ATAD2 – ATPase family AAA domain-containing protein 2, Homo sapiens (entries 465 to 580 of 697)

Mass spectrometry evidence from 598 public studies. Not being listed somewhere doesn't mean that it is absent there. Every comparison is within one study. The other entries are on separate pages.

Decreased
- RSL3 vs vehicle (DMSO) [human HT-1080 fibrosarcoma cells]: 1.4-fold (n=3)
- PSTK knockout vs wild type, both treated with BSO [human HT-1080 cells]: 2.7-fold (n=5)
- PHD2 and GSTP1 double knockout vs control [human HT29 colorectal cancer cells]: 2.5-fold (n=3)
- replicative senescent vs proliferative [NP-40-insoluble fraction of human IMR90 lung fibroblasts]: 3.7-fold (n=4)
- replicative senescent vs proliferative, both ATP-supplemented [NP-40-insoluble fraction of human IMR90 lung fibroblasts]: 4-fold (n=4)
- replicative senescent vs proliferative [total lysate of human IMR90 lung fibroblasts]: 3-fold (n=4)
- Inflachromene (5 days) vs untreated [proliferative early-passage human IMR90 lung fibroblasts]: quantified only in untreated (n=3)
- DMAG-17 (3 days) vs untreated [proliferative early-passage human IMR90 lung fibroblasts]: 4.1-fold (n=3)
- serum starvation (0.01% FBS, 1 day) vs complete medium [proliferative early-passage human IMR90 lung fibroblasts]: 5.2-fold (n=3)
- hydrogen peroxide (2 h, lysed 24 h later) vs untreated [proliferative early-passage human IMR90 lung fibroblasts]: 2.5-fold (n=3)
- replicative senescence vs proliferative cells [human IMR90 lung fibroblasts]: 2.8-fold (n=4)
- replicative senescence vs proliferative [human IMR90 lung fibroblasts]: 2.1-fold (n=4)
- replicative senescence vs proliferative, both treated with 8 uM Bortezomib for 4 h [human IMR90 lung fibroblasts]: 2-fold (n=4)
- day 4 vs day 0 of neuronal differentiation [H9 human embryonic stem cells differentiating into induced neurons by NGN2 induction]: 1.6-fold (n=2)
- day 6 vs day 0 of neuronal differentiation [H9 human embryonic stem cells differentiating into induced neurons by NGN2 induction]: 1.4-fold (n=2)
- day 7 of neuronal induction vs undifferentiated iPSCs [human iPSC-derived cells carrying doxycycline-inducible NGN2, cultured feeder-free]: 9.6-fold (n=3)
- day 14 of neuronal induction vs undifferentiated iPSCs [human iPSC-derived cells carrying doxycycline-inducible NGN2, cultured feeder-free]: 2.1-fold (n=3)
- day 60 vs day 5 of maturation, cTnC D65A mutant [human iPSC-derived cardiomyocytes]: 3.6-fold (n=3)
- iPSC-derived endothelial cells (day 21) vs undifferentiated iPSCs [human iPSC-derived endothelial cells vs human induced pluripotent stem cells]: 6.4-fold (n=3)
- day 17 of differentiation vs day 0 [human induced pluripotent stem cells differentiated into keratinocytes in culture]: 2-fold (n=5)
- day 7 of neuronal differentiation vs undifferentiated iPSCs [human KOLF2.1J iPSCs differentiated into neurons in culture]: 1.9-fold (n=5)
- day 10 of neuronal differentiation vs undifferentiated iPSCs [human KOLF2.1J iPSCs differentiated into neurons in culture]: 4.5-fold (n=5)
- day 14 of neuronal differentiation vs undifferentiated iPSCs [human KOLF2.1J iPSCs differentiated into neurons in culture]: 4.2-fold (n=5)
- day 21 of neuronal differentiation vs undifferentiated iPSCs [human KOLF2.1J iPSCs differentiated into neurons in culture]: 3.3-fold (n=5)
- day 28 of neuronal differentiation vs undifferentiated iPSCs [human KOLF2.1J iPSCs differentiated into neurons in culture]: 3.6-fold (n=5)
- day 5 vs day 3 of doxycycline-induced NGN3 differentiation [human NGN3-inducible iPSC-derived neurons (NGN3m line) differentiated in culture]: 1.5-fold (n=3)
- day 11 of differentiation vs day 0 iPSCs [human Ff-I01 iPSCs differentiated into hepatocyte-like cells in 2D culture]: 1.7-fold (n=3)
- day 13 of differentiation vs day 0 iPSCs [human Ff-I01 iPSCs differentiated into hepatocyte-like cells in 2D culture]: 2-fold (n=3)
- apical-out suspension culture vs Matrigel culture, both in differentiation medium for 6 days [human jejunal enteroids derived from adult stem cells]: 9-fold (n=4)
- pitavastatin (24 h) vs DMSO, in BRAF-inhibitor resistant cells [human K029A melanoma cells]: 1.6-fold (n=3)
- pitavastatin (24 h) vs DMSO, in LacZ-expressing cells [chronically BRAF-inhibitor adapted human K029A melanoma cells]: 1.4-fold (n=3)
- PMA vs untreated, in SNORD91A-inactivated cells [human K562 cells with SNORD91A gene inactivated]: 1.7-fold (n=4)
- imatinib-resistant ImR vs parental K562, both drug-free [human K562 chronic myeloid leukemia cells and their imatinib-resistant derivative ImR]: 1.4-fold (n=4)
- differentiation day 1 (24 h) vs proliferating myoblasts (day -1) [immortalized human KM155C25 skeletal muscle satellite cells]: 1.7-fold (n=3)
- differentiation day 2 (48 h) vs proliferating myoblasts (day -1) [immortalized human KM155C25 skeletal muscle satellite cells]: 2.2-fold (n=3)
- differentiation day 3 (72 h) vs proliferating myoblasts (day -1) [immortalized human KM155C25 skeletal muscle satellite cells]: 2.2-fold (n=3)
- differentiation day 4 (96 h) vs proliferating myoblasts (day -1) [immortalized human KM155C25 skeletal muscle satellite cells]: 2.3-fold (n=3)
- 10 nM R1881 vs ethanol vehicle [human LNCaP cells grown in charcoal-stripped serum medium]: 2.5-fold (n=3)
- compound T (48 h) vs DMSO [human LNCaP cells]: 2.4-fold (n=3)
- FGF2 (24 h) vs control [human MCF-7 breast cancer cells]: 1.6-fold (n=3)
- STARD7 shRNA knockdown vs control shRNA [human MCF7 breast cancer cells]: 2.5-fold (n=3)
- CD44 siRNA knockdown vs control [human MDA-MB-231 breast cancer cells]: 1.6-fold (n=3)
- palbociclib (7 days) vs DMSO, in serum-containing medium [human MDA-MB-231 breast cancer cells]: 8-fold (n=2)
- palbociclib (7 days) vs DMSO, serum-free medium for the last 24 h [human MDA-MB-231 breast cancer cells]: 5.8-fold (n=3)
- actinomycin D (18 h) vs untreated [human MDA-MB-231 breast cancer cells]: 3.6-fold (n=5)
- BMH-21 (18 h) vs untreated [human MDA-MB-231 breast cancer cells]: 1.5-fold (n=5)
- radioresistant vs parental (radiosensitive) [human MDA-MB-231 triple-negative breast cancer cells]: 2.4-fold (n=3)
- doxycycline-induced CTTN knockdown vs uninduced [Mel-167 circulating melanoma tumor cell line with doxycycline-inducible CTTN shRNA]: 2.3-fold (n=3)
- talazoparib (50 nM, 48 h) vs DMSO [human MEL202 uveal melanoma cells with SF3B1 R625G mutation]: 1.4-fold (n=3)
- talazoparib (50 nM, 48 h) vs DMSO [human MEL202 R625G-DEG (SF3B1 revertant, degron knock-in) uveal melanoma cells]: 1.4-fold (n=2)
- doxycycline-induced EWSR1-FLI1 knockdown vs untreated [human MHH-ES-1 Ewing sarcoma cells with doxycycline-inducible EWSR1-FLI1 shRNA]: 1.5-fold (n=3)
- JPH203 plus MK-2206 vs JPH203 alone [human MIA PaCa-2 pancreatic cancer cells]: 1.4-fold (n=3)
- palbociclib (24 h) vs DMSO [human MM.1S multiple myeloma cells]: 2.5-fold (n=2)
- YKL-06-102 (24 h) vs DMSO [human MM.1S multiple myeloma cells]: 2.1-fold (n=2)
- dexamethasone vs solvent control [human MM1.S multiple myeloma cells]: 1.7-fold (n=4)
- dexamethasone plus spironolactone 10 µM vs solvent control [human MM1.S multiple myeloma cells]: 1.7-fold (n=4)
- E14 (1 µM, 18 h) vs DMSO [human MM.1S multiple myeloma cells]: 2-fold (n=4)
- 100 nM crenolanib vs DMSO control [human MOLM-14 acute myeloid leukemia cells]: 1.6-fold (n=3)
- crenolanib plus HPI-1 combination vs DMSO control [human MOLM-14 acute myeloid leukemia cells]: 1.6-fold (n=3)
- ALKAL2 with lorlatinib vs ALKAL2 alone, 24 h [human NB1 neuroblastoma cells]: 2.1-fold (n=2)
- IFN-γ (48 h) vs no IFN-γ, both with PTP4A1 siRNA [human NCI-H1944 lung adenocarcinoma cells]: 1.9-fold (n=3)
- CDS2 knockout vs control sgRNA [human NCI-H2030 lung cancer cells]: 1.6-fold (n=4)
- ONECUT2 induction with doxycycline vs uninduced [human NCI-H510 small cell lung cancer cells with doxycycline-inducible ONECUT2]: 1.5-fold (n=4)
- doxycycline-induced CDS2 knockout vs DMSO vehicle [human OMM2.5 uveal melanoma cells expressing Cas9 with a doxycycline-inducible CDS2 sgRNA]: 3.4-fold (n=3)
- wheldone (1 µM, 24 h) vs DMSO [human OV81.2 ovarian cancer cells]: 1.6-fold (n=3)
- vvDD-IL2 vaccinia virus infection vs mock [human PANC-1 pancreatic carcinoma cells]: 1.4-fold (n=4)
- RMC-7977 (24 h) vs DMSO [human PANC-1 pancreatic cancer cells]: 2.1-fold (n=3)
- RMC-7977 (168 h) vs DMSO [human PANC-1 pancreatic cancer cells]: 3.5-fold (n=3)
- sotorasib (3 days) vs DMSO [human pancreatic ductal adenocarcinoma cells]: 1.5-fold (n=3)
- 5 uM brequinar (24 h) vs DMSO [human PaTu-8902 pancreatic cancer cells]: 1.6-fold (n=3)
- 500 nM brequinar (7 days) vs DMSO [human PaTu-8902 pancreatic cancer cells]: 3.5-fold (n=3)
- 5 uM brequinar (7 days) vs DMSO [human PaTu-8902 pancreatic cancer cells]: 4.1-fold (n=3)
- 5 uM brequinar (24 h) vs DMSO [human PaTu-8988T pancreatic cancer cells]: 2.2-fold (n=3)
- PC3 prostate cancer cells vs benign RWPE-1 cells, both in MEM [human PC3 prostate cancer cells vs human RWPE-1 benign prostate epithelial cells]: 2.5-fold (n=3)
- compound T (48 h) vs DMSO [human PC3 cells]: 6.2-fold (n=3)
- β-boswellic acid (50 µM, 48 h) vs untreated [human PC-3 prostate cancer cells]: 2.4-fold (n=3)
- doxycycline-induced EWSR1-FLI1 knockdown vs untreated [human RD-ES Ewing sarcoma cells with doxycycline-inducible EWSR1-FLI1 shRNA]: 2.4-fold (n=3)
- day 3 vs day 0 of neuronal induction, 2D culture [human ReNcell neural stem cells differentiated into neurons]: 6.3-fold (n=2)
- day 8 vs day 0 of neuronal induction, 2D culture [human ReNcell neural stem cells differentiated into neurons]: 5.2-fold (n=2)
- day 18 vs day 0 of neuronal induction, 2D culture [human ReNcell neural stem cells differentiated into neurons]: 3.8-fold (n=2)
- day 3 vs day 0 of neuronal induction, 3D culture [human ReNcell neural stem cells differentiated into neurons]: 2.6-fold (n=2); this study has 2 more such comparisons
- retinoic acid (7 days) vs vehicle [human SH-SY5Y neuroblastoma cells]: quantified only in vehicle 7 d (n=3)
- FT671 vs DMSO, undifferentiated [human SH-SY5Y neuroblastoma cells]: 1.6-fold (n=3)
- retinoic acid then retinoic acid plus TPA in 10% FBS for 6 days vs undifferentiated [human SH-SY5Y neuroblastoma cells]: 3.2-fold (n=3)
- retinoic acid then retinoic acid plus TPA in 3% FBS for 6 days vs undifferentiated [human SH-SY5Y neuroblastoma cells]: 1.8-fold (n=3)
- differentiation for 10 days vs undifferentiated, wild type [human SH-SY5Y neuroblastoma cells]: 4.6-fold (n=3)
- MZ1-resistant vs parental [human SUM159 breast cancer cells]: 1.6-fold (n=4)
- hypoxia vs normoxia, both at pH 6.4 [human SW1222 colorectal cancer cells]: 3-fold (n=3)
- acidic pH 6.4 vs pH 7.4, both in hypoxia [human SW1222 colorectal cancer cells]: 2-fold (n=3)
- Semliki Forest virus infection vs mock [human THP-1 cells]: 1.8-fold (n=4)
- 40 nM bis-HTE-dd-cGAMP for 18 h vs untreated [human THP-1 monocytic cells]: 1.7-fold (n=4)
- MVA infection (12 h) vs mock-infected (12 h) [PMA-differentiated human THP-1 macrophages]: 1.5-fold (n=2)
- MVA infection with cytosine arabinoside (12 h) vs mock-infected (12 h) [PMA-differentiated human THP-1 macrophages]: 1.4-fold (n=2)
- temozolomide for 6 days vs untreated [human U251 glioblastoma cells under continuous temozolomide treatment]: 2.3-fold (n=5)
- temozolomide for 10 days vs untreated [human U251 glioblastoma cells under continuous temozolomide treatment]: 2-fold (n=5)
- temozolomide for 13 days vs untreated [human U251 glioblastoma cells under continuous temozolomide treatment]: 1.7-fold (n=5)
- Nutlin-3a (24 h) vs DMSO, in parental cells [human U2OS osteosarcoma cells]: 2.5-fold (n=10)
- Nutlin-3a (24 h) vs DMSO, in RFX7 knock-out cells [human U2OS osteosarcoma cells]: 2.6-fold (n=10)
- 100 mM ethanol for 48 h vs untreated [human VL-17A cells (HepG2 derivative overexpressing alcohol dehydrogenase and CYP2E1)]: 2-fold (n=5)
- miR-141 overexpression vs scrambled control [human WPMY-1 prostate stromal cells]: 1.6-fold (n=3)

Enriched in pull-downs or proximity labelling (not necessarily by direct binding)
- PLK1-3HA pull-down vs control pull-down [anti-HA pull-downs from human cultured cells arrested in mitosis with nocodazole and treated with BI-2536]: 18-fold (n=6)
- TurboID-PARP7 pull-down vs parental cells without TurboID [streptavidin pull-downs of biotinylated proteins from human HAP1 cells]: 7.2-fold (n=3)
- SRBD1-HA pull-down vs parental cells without HA tag [anti-HA pull-downs from formaldehyde-crosslinked human HAP1 cells]: 9.8-fold (n=4)
- EPOP C-terminal mutant pull-down vs GFP alone [anti-FLAG pull-downs from human HEK293 cells stably expressing FLAG-HA-EPOP vs anti-FLAG pull-downs from human HEK293 cells stably expressing FLAG-HA-GFP]: quantified only in EPOP Cterm mutant (n=4)
- MAFG miniTurbo pull-down (DMSO) vs NLS-miniTurbo control [streptavidin pull-downs of biotinylated proteins from human HEK293T cells expressing miniTurbo fusions]: 6.8-fold (n=2)
- H3K9me3-targeted ProtA-Turbo vs IgG-targeted control [streptavidin pull-downs after antibody-targeted ProtA-Turbo biotinylation in human MCF7 cells]: 2.3-fold (n=3)
- TRIM24 pull-down vs IgG [RIME pull-downs from human MCF-7 cells]: 2.9-fold (n=4)
- EZH2 ProtA-TurboID vs IgG control, after DMSO [human NCI-H69 small cell lung cancer cells]: 4.7-fold (n=3)
- TurboID-TRIM52 pull-down vs TurboID-EGFP pull-down, both with epoxomicin [streptavidin pull-downs of biotinylated proteins from human RKO cells expressing TurboID-TRIM52 vs streptavidin pull-downs of biotinylated proteins from human RKO cells expressing TurboID-EGFP]: 3.2-fold (n=3)
- CDK11 pull-down vs rabbit IgG, OTS964-treated cells [pull-downs from nuclear and chromatin lysates of human THP-1 cells]: quantified only in CDK11 OTS964 (n=3)
- anti-SUMO2/3 IP vs control IgG IP, in wild-type cells [immunoprecipitates from human U2OS cells]: quantified only in WT SUMO2/3 IP (n=3)
- TRF2 ChIP vs IgG ChIP [anti-telomere-factor ChIP pull-downs of crosslinked chromatin from human U2OS cells]: 3.4-fold (n=4)
- ZBTB48 ChIP vs IgG ChIP [anti-telomere-factor ChIP pull-downs of crosslinked chromatin from human U2OS cells]: 5.2-fold (n=4)
- H3K9me3-targeted ProtA-Turbo vs IgG-targeted control [streptavidin pull-downs after antibody-targeted ProtA-Turbo biotinylation in human U937 cells]: 5-fold (n=3)
- SUMO2/3 pull-down vs IgG control pull-down, vehicle-treated [RIME chromatin pull-downs from human VCaP cells]: quantified only in SUMO DMSO vehicle (n=3)

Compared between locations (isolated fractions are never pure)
- cancer-associated fibroblasts vs cancer cell lines [Homo sapiens]: 2.2-fold lower (n=3)